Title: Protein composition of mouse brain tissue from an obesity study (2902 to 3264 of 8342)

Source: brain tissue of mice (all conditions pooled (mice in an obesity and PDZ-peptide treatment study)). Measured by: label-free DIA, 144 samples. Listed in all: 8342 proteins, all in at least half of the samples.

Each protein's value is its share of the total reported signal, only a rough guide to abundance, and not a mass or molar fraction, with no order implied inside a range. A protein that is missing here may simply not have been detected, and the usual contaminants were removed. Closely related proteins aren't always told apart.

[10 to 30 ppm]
  Abcb9 ABC-type oligopeptide transporter ABCB9
  Abcf2 ATP-binding cassette sub-family F member 2
  Abcg2 Broad substrate specificity ATP-binding cassette transporter ABCG2
  Acads Short-chain specific acyl-CoA dehydrogenase, mitochondrial
  Acap2 Arf-GAP with coiled-coil, ANK repeat and PH domain-containing protein
  Acox1 Peroxisomal acyl-coenzyme A oxidase 1
  Adam11 Disintegrin and metalloproteinase domain-containing protein 11
  Adck1 AarF domain-containing protein kinase 1
  Ahnak AHNAK nucleoprotein
  Aida Axin interactor, dorsalization-associated protein
  Akt3 RAC-gamma serine/threonine-protein kinase
  Amfr E3 ubiquitin-protein ligase AMFR
  Ankrd63 Ankyrin repeat domain-containing protein 63
  Anxa11 Annexin A11
  Anxa2 Annexin A2
  Ap3m2 AP-3 complex subunit mu-2
  Apbb1 Amyloid beta precursor protein binding family B member 1
  Apc2 Adenomatous polyposis coli protein 2
  Aqr RNA helicase aquarius
  Arf2 ADP-ribosylation factor 2
  Arfip1 Arfaptin-1
  Arhgef4 Rho guanine nucleotide exchange factor 4
  Arl1 ADP-ribosylation factor-like protein 1
  As3mt Arsenite methyltransferase
  Atg5 Autophagy protein 5
  Bckdha 2-oxoisovalerate dehydrogenase subunit alpha
  Bcs1l Mitochondrial chaperone BCS1
  Begain Brain-enriched guanylate kinase-associated protein
  Bmerb1 bMERB domain-containing protein 1
  Bola1 BolA-like protein 1
  Bpgm Bisphosphoglycerate mutase
  C1qc Complement C1q subcomponent subunit C
  C2cd4c C2 calcium-dependent domain-containing protein 4C
  C3 Complement C3
  Cacna1a Voltage-dependent P/Q-type calcium channel subunit alpha-1A
  Cacna1c Voltage-dependent L-type calcium channel subunit alpha
  Cald1 Caldesmon 1
  Capn1 Calpain-1 catalytic subunit
  Carm1 Histone-arginine methyltransferase CARM1
  Cc2d1a Coiled-coil and C2 domain-containing protein 1A
  Ccar1 Cell division cycle and apoptosis regulator protein 1
  Ccdc136 Coiled-coil domain-containing protein 136
  Ccs Copper chaperone for superoxide dismutase
  Cdk19 Cyclin-dependent kinase 19
  Ces1c Carboxylesterase 1C
  Chek1 Serine/threonine-protein kinase Chk1
  Chga Chromogranin-A
  Chgb Secretogranin-1
  Chic1 Cysteine-rich hydrophobic domain-containing protein 1
  Chmp6 Charged multivesicular body protein 6
  Chpt1 Cholinephosphotransferase 1
  Ciao1 Probable cytosolic iron-sulfur protein assembly protein CIAO1
  Clec2l C-type lectin domain family 2 member L
  Clptm1 Putative lipid scramblase CLPTM1
  Coa7 Cytochrome c oxidase assembly factor 7
  Coasy Bifunctional coenzyme A synthase
  Commd10 COMM domain-containing protein 10
  Commd3 COMM domain-containing protein 3
  Coq3 Ubiquinone biosynthesis O-methyltransferase, mitochondrial
  Coq5 2-methoxy-6-polyprenyl-1,4-benzoquinol methylase, mitochondrial
  Coro2a Coronin-2A
  Cpd Carboxypeptidase D
  Cpne4 Copine-4
  Cracdl Capping protein inhibiting regulator of actin like
  Crbn Protein cereblon
  Cryzl1 Quinone oxidoreductase-like protein 1
  Csdc2 Cold shock domain-containing protein C2
  Csk Tyrosine-protein kinase CSK
  Csnk1g3 non-specific serine/threonine protein kinase
  Cstf2 Cleavage stimulation factor subunit 2
  Ctps1 CTP synthase 1
  Ctso Cathepsin O
  Ctsz Cathepsin Z
  Cuedc2 CUE domain-containing protein 2
  D17h6s53e Uncharacterized protein C6orf47 homolog
  Dapk2 Death-associated protein kinase 2
  Dcaf1 DDB1- and CUL4-associated factor 1
  Dcaf7 DDB1- and CUL4-associated factor 7
  Dctn5 Dynactin subunit 5
  Dennd10 DENN domain-containing protein 10
  Desi1 Desumoylating isopeptidase 1
  Dhcr7 7-dehydrocholesterol reductase
  Diaph1 Protein diaphanous homolog 1
  Dkc1 H/ACA ribonucleoprotein complex subunit DKC1
  Dlgap1 Disks large-associated protein 1
  Dmd Dystrophin
  Dmwd Dystrophia myotonica WD repeat-containing protein
  Dnaja4 DnaJ homolog subfamily A member 4
  Dnajc16 DnaJ homolog subfamily C member 16
  Dnajc19 Mitochondrial import inner membrane translocase subunit TIM14
  Dock7 Dedicator of cytokinesis protein 7
  Drap1 Dr1-associated corepressor
  Eftud2 116 kDa U5 small nuclear ribonucleoprotein component
  Eif2a Eukaryotic translation initiation factor 2A
  Eif2b2 Translation initiation factor eIF2B subunit beta
  Eif2b5 Translation initiation factor eIF2B subunit epsilon
  Elp2 Elongator complex protein 2
  Elp3 Elongator complex protein 3
  Emc6 ER membrane protein complex subunit 6
  Emc7 Endoplasmic reticulum membrane protein complex subunit 7
  Eml5 Echinoderm microtubule-associated protein-like 5
  Ephx2 Bifunctional epoxide hydrolase 2
  Etl4 Enhancer trap locus 4
  Evi5l Ecotropic viral integration site 5 like
  Exoc2 Exocyst complex component 2
  Extl2 Exostosin-like 2
  Fads1 Acyl-CoA (8-3)-desaturase
  Fam114a2 Protein FAM114A2
  Fbxo22 F-box only protein 22
  Fbxo41 F-box only protein 41
  Fcsk L-fucose kinase
  Fibp Acidic fibroblast growth factor intracellular-binding protein
  Fkbp2 Peptidyl-prolyl cis-trans isomerase FKBP2
  Flii Protein flightless-1 homolog
  Flnb Filamin-B
  Fmn2 Formin-2
  Fmnl1 Formin-like 1
  Fnta Protein farnesyltransferase/geranylgeranyltransferase type-1 subunit alpha
  Fry Protein furry homolog
  Fto Alpha-ketoglutarate-dependent dioxygenase FTO
  G3bp1 Ras GTPase-activating protein-binding protein 1
  Gabrg2 Gamma-aminobutyric acid receptor subunit gamma-2
  Gde1 Glycerophosphodiester phosphodiesterase 1
  Gfod1 Glucose-fructose oxidoreductase domain-containing protein 1
  Ggact Gamma-glutamylaminecyclotransferase
  Gipc1 PDZ domain-containing protein GIPC1
  Gmppa Mannose-1-phosphate guanylyltransferase regulatory subunit alpha
  Gnai3 Guanine nucleotide-binding protein G(i) subunit alpha-3
  Gng11 Guanine nucleotide-binding protein G(I)/G(S)/G(O) subunit gamma-11
  Gng5 Guanine nucleotide-binding protein G(I)/G(S)/G(O) subunit gamma-5
  Gnpda2 Glucosamine-6-phosphate deaminase 2
  Gns N-acetylglucosamine-6-sulfatase
  Gria4 Glutamate receptor 4
  Grsf1 G-rich sequence factor 1
  Gstt3 Glutathione S-transferase theta-3
  Gyg1 Glycogenin-1
  Hccs Holocytochrome c-type synthase
  Hdac2 Histone deacetylase 2
  Hectd4 HECT domain E3 ubiquitin protein ligase 4
  Hid1 Protein HID1
  Hspb1 Heat shock protein beta-1
  Ighg2b Immunoglobulin heavy constant gamma 2B
  Igkc Immunoglobulin kappa constant
  Il16 Pro-interleukin-16
  Ilk Scaffold protein ILK
  Impdh1 Inosine-5'-monophosphate dehydrogenase
  Inppl1 Phosphatidylinositol 3,4,5-trisphosphate 5-phosphatase 2
  Iqcb1 IQ calmodulin-binding motif-containing protein 1
  Iqsec3 IQ motif and SEC7 domain-containing protein 3
  Isoc2a Isochorismatase domain-containing protein 2A
  Itfg1 T-cell immunomodulatory protein
  Itga6 Integrin alpha-6
  Kank4 KN motif and ankyrin repeat domain-containing protein 4
  Katnal1 Katanin p60 ATPase-containing subunit A-like 1
  Kcna6 Potassium voltage-gated channel subfamily A member 6
  Kcnab1 Voltage-gated potassium channel subunit beta-1
  Kcnab3 Potassium voltage-gated channel, shaker-related subfamily, beta member 3
  Kcnd2 A-type voltage-gated potassium channel KCND2
  Kcnip2 A-type potassium channel modulatory protein KCNIP2
  Kcnip4 Kv channel-interacting protein 4
  Kctd8 BTB/POZ domain-containing protein KCTD8
  Kdm5b Lysine-specific demethylase 5B
  Kif5a Kinesin heavy chain isoform 5A
  Lactb2 Endoribonuclease LACTB2
  Lars2 Probable leucine--tRNA ligase, mitochondrial
  Lbh Protein LBH
  Lemd3 Inner nuclear membrane protein Man1
  Lgals1 Galectin-1
  Lpcat4 Lysophospholipid acyltransferase LPCAT4
  Lrp1b Low-density lipoprotein receptor-related protein 1B
  Lrp5 Low density lipoprotein receptor-related protein 5
  Lrrfip2 Leucine-rich repeat flightless-interacting protein 2
  Lsm7 U6 snRNA-associated Sm-like protein LSm7
  Luzp1 Leucine zipper protein 1
  Lysmd1 LysM and putative peptidoglycan-binding domain-containing protein 1
  Magi1 Membrane-associated guanylate kinase, WW and PDZ domain-containing protein 1
  Maip1 m-AAA protease-interacting protein 1, mitochondrial
  Man2c1 Alpha-mannosidase 2C1
  Mboat7 Membrane-bound acylglycerophosphatidylinositol O-acyltransferase MBOAT7
  Mcam Cell surface glycoprotein MUC18
  Mcat Malonyl-CoA-acyl carrier protein transacylase, mitochondrial
  Mcm6 DNA replication licensing factor MCM6
  Mdp1 Magnesium-dependent phosphatase 1
  Mesd LRP chaperone MESD
  Mix23 Protein MIX23
  Mlycd Malonyl-CoA decarboxylase, mitochondrial
  Mon2 Protein MON2 homolog
  Mri1 Methylthioribose-1-phosphate isomerase
  Mrpl58 Large ribosomal subunit protein mL62
  Mrpl9 Large ribosomal subunit protein bL9m
  Mrps22 Small ribosomal subunit protein mS22
  Mrps23 Small ribosomal subunit protein mS23
  Mrrf Ribosome-recycling factor, mitochondrial
  Mrs2 Magnesium transporter MRS2 homolog, mitochondrial
  Mrtfb Myocardin-related transcription factor B
  Mtco1 Cytochrome c oxidase subunit 1
  Mterf2 Transcription termination factor 2, mitochondrial
  Mtmr7 Phosphatidylinositol-3-phosphate phosphatase MTMR7
  Mtr Methionine synthase
  Mtres1 Mitochondrial transcription rescue factor 1
  Myh11 Myosin-11
  Naa25 N-alpha-acetyltransferase 25, NatB auxiliary subunit
  Naa50 N-alpha-acetyltransferase 50
  Nadk2 NAD kinase 2, mitochondrial
  Naga Alpha-N-acetylgalactosaminidase
  Nat14 Probable N-acetyltransferase 14
  Nat8l N-acetylaspartate synthetase
  Nbdy Negative regulator of P-body association
  Nck2 Cytoplasmic protein NCK2
  Nde1 Nuclear distribution protein nudE homolog 1
  Nhlrc2 NHL repeat-containing protein 2
  Nln Neurolysin, mitochondrial
  Nme3 Nucleoside diphosphate kinase 3
  Nmt2 Glycylpeptide N-tetradecanoyltransferase 2
  Nolc1 Nucleolar and coiled-body phosphoprotein 1
  Nop58 Nucleolar protein 58
  Nqo2 Ribosyldihydronicotinamide dehydrogenase [quinone]
  Nrdc Nardilysin
  Nt5e 5'-nucleotidase
  Nudt3 Diphosphoinositol polyphosphate phosphohydrolase 1
  Nudt9 ADP-ribose pyrophosphatase, mitochondrial
  Numa1 Nuclear mitotic apparatus protein 1
  Nup98 Nuclear pore complex protein Nup98-Nup96
  Nyap2 Neuronal tyrosine-phophorylated phosphoinositide 3-kinase adaptor 2
  Ociad2 OCIA domain-containing protein 2
  Pabpc4 Polyadenylate-binding protein
  Pank4 4'-phosphopantetheine phosphatase
  Pcbp3 Poly(rC)-binding protein 3
  Pcdh10 Protocadherin 10
  Pcdh9 Protocadherin 9
  Pcyox1l Prenylcysteine oxidase 1-like
  Pcyt1b Choline-phosphate cytidylyltransferase B
  Pde4a 3',5'-cyclic-AMP phosphodiesterase 4A
  Pdp1 [Pyruvate dehydrogenase [acetyl-transferring]]-phosphatase 1, mitochondrial
  Pex14 Peroxisomal membrane protein PEX14
  Pfkfb2 6-phosphofructo-2-kinase/fructose-2,6-bisphosphatase 2
  Phf5a PHD finger-like domain-containing protein 5A
  Phka1 Phosphorylase b kinase regulatory subunit alpha, skeletal muscle isoform
  Pik3c3 Phosphatidylinositol 3-kinase catalytic subunit type 3
  Pik3r1 Phosphatidylinositol 3-kinase regulatory subunit alpha
  Pitrm1 Presequence protease, mitochondrial
  Plaat3 Phospholipase A and acyltransferase 3
  Plcxd3 PI-PLC X domain-containing protein 3
  Plppr1 Phospholipid phosphatase-related protein type 1
  Plppr4 Phospholipid phosphatase-related protein type 4
  Plscr3 Phospholipid scramblase 3
  Plxnc1 Plexin-C1
  Pnkd Probable thioesterase PNKD
  Pnma8b PNMA family member 8B
  Pnpt1 Polyribonucleotide nucleotidyltransferase 1, mitochondrial
  Ppfia4 Liprin-alpha 4
  Ppm1e Protein phosphatase 1E
  Ppp1r12b Protein phosphatase 1 regulatory subunit 12B
  Ppp1r14a Protein phosphatase 1 regulatory subunit 14A
  Ppp2r2d Serine/threonine-protein phosphatase 2A 55 kDa regulatory subunit B delta isoform
  Ppp6c Serine/threonine-protein phosphatase 6 catalytic subunit
  Ppp6r3 Serine/threonine-protein phosphatase 6 regulatory subunit 3
  Prdx4 Peroxiredoxin-4
  Prkra Interferon-inducible double-stranded RNA-dependent protein kinase activator A
  Psme3 Proteasome activator complex subunit 3
  Pycr2 Pyrroline-5-carboxylate reductase 2
  Rab34 Ras-related protein Rab-34
  Rabgef1 Rab5 GDP/GTP exchange factor
  Ralgapa1 Ral GTPase activating protein, alpha subunit 1
  Raly RNA-binding protein Raly
  Ramac RNA guanine-N7 methyltransferase activating subunit
  Ranbp2 E3 SUMO-protein ligase RanBP2
  Ranbp3 Ran-binding protein 3
  Raph1 Ras association (RalGDS/AF-6) and pleckstrin homology domains 1
  Rbfox1 RNA binding protein fox-1 homolog 1
  Rbm25 RNA-binding protein 25
  Rbm3 RNA-binding protein 3
  Reep1 Receptor expression-enhancing protein 1
  Rgs10 Regulator of G-protein signaling 10
  Rgs14 Regulator of G-protein signaling 14
  Rgs19 Regulator of G-protein signaling 19
  Rpl32 Large ribosomal subunit protein eL32
  Rps6ka2 Ribosomal protein S6 kinase alpha-2
  RtcA RNA 3'-terminal phosphate cyclase
  Rtn4ip1 NAD(P)H oxidoreductase RTN4IP1, mitochondrial
  Safb Scaffold attachment factor B1
  Scn3b Sodium channel regulatory subunit beta-3
  Sco1 Protein SCO1 homolog, mitochondrial
  Sco2 Protein SCO2 homolog, mitochondrial
  Scoc Short coiled-coil protein
  Sdhaf4 Succinate dehydrogenase assembly factor 4, mitochondrial
  Sdr39u1 Epimerase family protein SDR39U1
  Sec11c Signal peptidase complex catalytic subunit SEC11C
  Sec61a1 Protein transport protein Sec61 subunit alpha isoform 1
  Selenoo Protein adenylyltransferase SelO, mitochondrial
  Sephs2 Selenide, water dikinase 2
  Serinc5 Serine incorporator 5
  Serpinb9 Leukocyte elastase inhibitor
  Setd3 Actin-histidine N-methyltransferase
  Setdb1 Histone-lysine N-methyltransferase SETDB1
  Sf3a2 Splicing factor 3A subunit 2
  Shc3 Src homology 2 domain-containing transforming protein C3
  Sigmar1 Sigma non-opioid intracellular receptor 1
  Sirt5 NAD-dependent protein deacylase sirtuin-5, mitochondrial
  Slc25a46 Mitochondrial outer membrane protein SLC25A46
  Slc7a10 Asc-type amino acid transporter 1
  Slc7a5 Large neutral amino acids transporter small subunit 1
  Slmap Sarcolemmal membrane-associated protein
  Smpd1 Sphingomyelin phosphodiesterase
  Smpd3 Sphingomyelin phosphodiesterase 3
  Snrpb Small nuclear ribonucleoprotein-associated protein B
  Snw1 SNW domain-containing protein 1
  Snx16 Sorting nexin-16
  Son Son DNA binding protein
  Sorcs2 VPS10 domain-containing receptor SorCS2
  Sos1 Son of sevenless homolog 1
  Sowaha Ankyrin repeat domain-containing protein SOWAHA
  Srprb Signal recognition particle receptor subunit beta
  Srsf6 Serine/arginine-rich splicing factor 6
  Stambp STAM-binding protein
  Stard10 START domain-containing protein 10
  Stk11 Serine/threonine-protein kinase STK11
  Strip1 Striatin-interacting protein 1
  Sult4a1 Sulfotransferase 4A1
  Supv3l1 ATP-dependent RNA helicase SUPV3L1, mitochondrial
  Susd2 Sushi domain-containing protein 2
  Synpr Synaptoporin
  Syt11 Synaptotagmin-11
  Syt5 Synaptotagmin-5
  Tars2 Threonine--tRNA ligase, mitochondrial
  Tbc1d15 TBC1 domain family member 15
  Tbcel Tubulin-specific chaperone cofactor E-like protein
  Tdrkh Tudor and KH domain-containing protein
  Thnsl2 Threonine synthase-like 2
  Thsd7a Thrombospondin type-1 domain-containing protein 7A
  Thtpa Thiamine-triphosphatase
  Tmed5 Transmembrane emp24 domain-containing protein 5
  Tmem14c Transmembrane protein 14C
  Tmem163 Transmembrane protein 163
  Tmod1 Tropomodulin-1
  Top2b DNA topoisomerase 2-beta
  Tpp1 Tripeptidyl-peptidase 1
  Trappc1 Trafficking protein particle complex subunit 1
  Trappc12 Trafficking protein particle complex subunit 12
  Trappc2l Trafficking protein particle complex subunit 2-like protein
  Trim42 Tripartite motif-containing protein 42
  Tsc2 Tuberin
  Tstd3 Thiosulfate sulfurtransferase/rhodanese-like domain-containing protein 3
  Tubb6 Tubulin beta-6 chain
  Txn2 Thioredoxin, mitochondrial
  Uba1y Ubiquitin-like modifier-activating enzyme 1 Y
  Ubap2l Ubiquitin-associated protein 2-like
  Ube3c Ubiquitin-protein ligase E3C
  Ube4a Ubiquitin conjugation factor E4
  Ubl5 Ubiquitin-like protein 5
  Ubtf Nucleolar transcription factor 1
  Uckl1 Uridine-cytidine kinase-like 1
  Ufsp2 Ufm1-specific protease 2
  Usp24 Ubiquitin carboxyl-terminal hydrolase 24
  Vcam1 Vascular cell adhesion protein 1
  Vps18 Vacuolar protein sorting-associated protein 18 homolog
  Washc1 WASH complex subunit 1
  Washc4 WASH complex subunit 4
  Xpo5 Exportin-5
  Zdhhc20 Palmitoyltransferase ZDHHC20
  Zmpste24 CAAX prenyl protease 1 homolog
  Znf207 BUB3-interacting and GLEBS motif-containing protein ZNF207
  Znf326 DBIRD complex subunit ZNF326